Title: Rat left ventricle with ischemic preconditioning: 4 hours after reperfusion versus immediately after preconditioning

Rats received two 5-minute cycles of coronary occlusion and reperfusion (ischemic preconditioning). Left ventricular tissue was taken either right after these cycles, or after a further 13.5-minute occlusion followed by 4 hours of reperfusion. In this model the preconditioned insult is reported to cause reversible stunning rather than necrosis.

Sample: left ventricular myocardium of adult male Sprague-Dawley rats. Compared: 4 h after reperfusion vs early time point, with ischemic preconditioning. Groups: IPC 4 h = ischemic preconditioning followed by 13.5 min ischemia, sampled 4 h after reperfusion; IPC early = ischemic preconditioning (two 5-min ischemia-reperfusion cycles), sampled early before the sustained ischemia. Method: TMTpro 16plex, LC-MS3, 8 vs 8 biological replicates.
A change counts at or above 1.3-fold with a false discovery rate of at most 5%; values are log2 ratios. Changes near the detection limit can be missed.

Of 3266 proteins tested, 1 was higher and 2 lower in “IPC 4 h” than in “IPC early”.

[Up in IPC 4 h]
Serpina3n-like protein (E0A3N4): +1.1, 8/8 agree.

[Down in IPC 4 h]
Collagen alpha-1(III) chain (Col3a1): -0.5, 8/8 agree; Collagen type VI alpha 2 chain (Col6a2): -0.4, 8/8 agree.

Very few proteins pass the significance test: a serpin A3N-like acute-phase protease inhibitor is higher at 4 hours, while collagen III and collagen VI chains are slightly lower.